## Cxxc5 – CXXC-type zinc finger protein 5, Mus musculus [Q91WA4]

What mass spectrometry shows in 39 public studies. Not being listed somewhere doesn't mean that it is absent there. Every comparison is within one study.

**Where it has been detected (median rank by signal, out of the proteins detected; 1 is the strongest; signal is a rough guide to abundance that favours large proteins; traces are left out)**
microglia  #2300 of 6700 (4 studies, 1600 to 4500)
inhibitory forebrain neurons  #2000 of 3800 (1 study)
cerebellum  #3200 of 6900 (3 studies, 2000 to 4300)
marginal zone B cells  #2900 of 4900 (1 study)
splenic marginal zone B cells  #3000 of 4900 (1 study)
retina  #3300 of 6100 (3 studies, 1700 to 4600)
muscle stem cells  #3600 of 5900 (2 studies, 2400 to 4800)
B cells  #3900 of 6800 (2 studies, 3600 to 4300)
glomerulus  #4400 of 7400 (2 studies, 4100 to 4700)
thymus  #4700 of 8000 (1 study)
CD8+ T cells  #4300 of 6500 (1 study)
neuroblastoma tumor  #5000 of 8200 (2 studies, 3900 to 6100)
pluripotent stem cells  #4600 of 7000 (1 study)
hepatoma cells  #5200 of 8600 (1 study)
posterior presomitic mesoderm  #5000 of 7800 (1 study)
somites  #5200 of 7800 (1 study)
glomeruli  #5900 of 9700 (1 study)
MIN6 cells  #5600 of 8300 (1 study)
ovary  #5500 of 7900 (1 study)

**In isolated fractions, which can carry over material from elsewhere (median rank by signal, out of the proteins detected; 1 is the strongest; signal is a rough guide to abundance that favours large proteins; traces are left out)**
embryonic stem cells, chromatin  #1500 of 6100 (2 studies, 1200 to 1900)

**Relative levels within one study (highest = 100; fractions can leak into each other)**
microglia 100, cultured microglia 2
fractions of neural stem cells: nucleus 100, whole 25

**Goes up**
T-cadherin siRNA vs control siRNA [C2C12 mouse myotubes]: 2× (n=4)
96 h vs 0 h [mouse embryonic stem cell-derived gastruloids]: quantified only in 96 h (n=3)
Foxn1 overexpression vs GFP control, both in normoxia [cultured mouse keratinocytes co-cultured with dermal fibroblasts]: 7.2×
4 weeks vs 1 week of age [spleen of C57BL/6J mice]: 1.9× (n=10)

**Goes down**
Myc knockout vs control [splenic follicular B cells from mice, sorted and activated in culture with anti-IgM and IL-4 for 24 h]: 2.2× (n=3)
LPS + IL-4 stimulation vs naive [primary B cells from mouse lymph nodes, activated in culture]: quantified only in naive (n=3)
LPS and IL-4 (24 h) vs naive [CD19+ B cells sorted from lymph nodes of adult C57BL/6 mice]: quantified only in naive (n=3)
TLR9 ligand added vs none, in Rock1 knockout B cells stimulated with anti-IgM and anti-CD40 [splenic CD23+ B cells from mice, purified and stimulated in vitro]: 1.4× (n=4)
anti-CD40 (40 h) vs naive [B cells purified from lymph nodes of adult C57BL/6 mice]: 2.3× (n=3)
anti-CD40 + IL-4 (40 h) vs naive [B cells purified from lymph nodes of adult C57BL/6 mice]: 22× (n=3)
anti-IgM (40 h) vs naive [B cells purified from lymph nodes of adult C57BL/6 mice]: 6× (n=3)
anti-IgM + anti-CD40 (40 h) vs naive [B cells purified from lymph nodes of adult C57BL/6 mice]: 25× (n=3); this study has 2 more such comparisons
CD3/CD28 stimulation for 48 h vs not stimulated, Foxk1 knockout [CD8+ T cells from wild-type mice]: 4.5× (n=4)
2iL to serum/LIF for 1 day vs 2iL [mouse E14Tg2a embryonic stem cells]: quantified only in 2iL ground state (n=3)
2iL to serum/LIF for 3 days vs 2iL [mouse E14Tg2a embryonic stem cells]: quantified only in 2iL ground state (n=3)
2iL to serum/LIF for 7 days vs 2iL [mouse E14Tg2a embryonic stem cells]: quantified only in 2iL ground state (n=3)
4 weeks vs 1 week of age [kidney of C57BL/6J mice]: 2.1× (n=10)
24 h 2D culture of primary hepatocytes vs whole liver [primary hepatocytes isolated from liver of adult male C57BL/6NTac mice and 2D-cultured vs liver of adult male C57BL/6NTac mice]: quantified only in Liver (n=8)

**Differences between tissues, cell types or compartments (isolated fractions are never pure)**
nucleus vs whole cell input [mouse neural stem cells]: 4× higher (n=4)
pDC vs cDC2 [Mus musculus]: 1.8× higher (n=4)